# Proteome of adherent human HCT116 colorectal cancer cells (1 to 256 of 3332)

HCT116 is a human colorectal carcinoma cell line with epithelial morphology. Here the cells were grown as ordinary adherent monolayers in high-glucose DMEM with fetal bovine serum and lysed whole in RIPA buffer. They serve as the bulk, non-enriched reference population for comparison with stem-like spheroid cultures.

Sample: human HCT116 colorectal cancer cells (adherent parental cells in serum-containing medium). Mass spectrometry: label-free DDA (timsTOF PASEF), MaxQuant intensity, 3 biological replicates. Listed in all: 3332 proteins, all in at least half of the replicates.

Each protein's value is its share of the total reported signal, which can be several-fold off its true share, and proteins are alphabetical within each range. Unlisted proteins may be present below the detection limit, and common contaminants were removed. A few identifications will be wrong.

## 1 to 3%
• ACTG1
• ENO1
• HSP90AB1
• HSPA8
• HSPD1
• PKM

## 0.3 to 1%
• AHNAK
• AKAP12
• ALDOA
• ANXA1
• ANXA2/ANXA2P2
• ARHGDIA
• ATP5F1B
• CFL1
• CLTC
• EEF1A1/EEF1A1P5
• EEF2
• EZR
• FASN
• FLNB
• GAPDH
• HNRNPK
• HSP90AA1
• HSP90B1
• HSPA1A/HSPA1B
• HSPA5
• HSPA9
• KRT18
• LGALS1
• LMNA
• MYH9
• NCL
• NPM1
• PFN1
• PGK1
• PPIA
• PRDX1
• PRKDC
• STIP1
• TCP1
• TRIM28
• TUBA1B
• TUBB4B
• UBA1
• VDAC1
• VDAC2
• YWHAE
• YWHAZ

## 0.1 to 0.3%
• AARS1
• ABHD10
• ACLY
• ACTN1
• ACTN4
• AHCY
• ANP32A
• ANXA3
• ATP5F1A
• C1QBP
• CALM3/CALM2/CALM1
• CALR
• CANX
• CAPZA1
• CCT2
• CCT3
• CCT4
• CCT5
• CCT6A
• CCT7
• CCT8
• CKB
• CLIC1
• COTL1
• CPOX
• CTNNA1
• DDX21
• DDX39B
• DDX5
• DHX9
• DYNC1H1
• EEF1B2
• EEF1D
• EEF1G
• EIF3A
• EIF3B
• EIF3D
• EIF4A1
• EIF4G1
• EIF5A/EIF5AL1
• EPRS1
• FABP5
• FKBP4
• FLNA
• FSCN1
• GANAB
• GART
• GPI
• GSTP1
• H2AC14/H2AC12/H2AJ/…
• H4C1
• HMGB1
• HNRNPA1/HNRNPA1L2
• HNRNPA2B1
• HNRNPA3
• HNRNPC
• HNRNPF
• HNRNPH1
• HNRNPM
• HNRNPU
• HSPA4
• HSPB1
• HSPH1
• IARS1
• ILF2
• ILF3
• IMMT
• IMPDH2
• IPO5
• IQGAP1
• KHSRP
• KPNB1
• KRT19
• LDHA
• LDHB
• LMNB1
• LRPPRC
• MATR3
• MDH1
• MDH2
• MTAP
• MTHFD1
• NAP1L1
• NME2/NME2P1
• NPEPPS
• P4HB
• PA2G4
• PAICS
• PARK7
• PARP1
• PCNA
• PDIA3
• PDIA4
• PEBP1
• PFKP
• PGAM1
• PHB2
• PHGDH
• PLEC
• PLIN3
• PRDX3
• PRDX6
• PSMD2
• PTBP1
• RACK1
• RPL10A
• RPL12
• RPL14
• RPL17
• RPL23
• RPL3
• RPL4
• RPL5
• RPL7
• RPL7A
• RPL9
• RPLP0/RPLP0P6
• RPLP2
• RPN1
• RPS11
• RPS12
• RPS2
• RPS3
• RPS3A
• RPS5
• RPS8
• RPSA/RPSA2
• RUVBL1
• S100A6
• SF3B1
• SNRNP200
• SORD
• SPTAN1
• SYNCRIP
• TARS1
• TKT
• TLN1
• TMSB10
• TPI1
• TPM4
• TPR
• TRAP1
• TUBB
• TUBB8
• TUFM
• VARS1
• VCP
• VDAC3
• WDR1
• XRCC5
• XRCC6
• YARS1
• YBX1

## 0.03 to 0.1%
• ALYREF
• ATIC
• ATP1A1
• CACYBP
• CAD
• EFTUD2
• EIF2S3/EIF2S3B
• EIF4A3
• EPCAM
• G3BP1
• GCN1
• GNB1
• GSR
• HDGF
• HMGA1
• HNRNPL
• HSD17B10
• HYOU1
• ITGB4
• LMNB2
• LTA4H
• MARS1
• MCM3
• NARS1
• NONO
• OAT
• PABPC1
• PNP
• PRDX5
• PRMT1
• PRPF19
• PRPF8
• PSMD1
• PTGES3
• PTMA
• RAB7A
• RCC2
• RPL18
• RPL6
• RPS13
• RPS27A/UBB/UBC
• RPS4X
• RUVBL2
• SERBP1
• SET
• SFN
• SFPQ
• SHMT2
• SLC3A2
• SPTBN1
• TMPO
• TMSB4X
• TOMM22
• TPD52L2
• UQCRC1

Chaperones (HSP90AB1, HSPA8, HSPD1), glycolytic enzymes (ENO1, PKM, GAPDH, ALDOA, PGK1) and cytoskeletal proteins lead the list, as expected for a fast-growing cancer cell line. Epithelial features are visible in keratin 18 and EPCAM, and the high rank of fatty acid synthase fits the lipogenic metabolism of many carcinoma lines.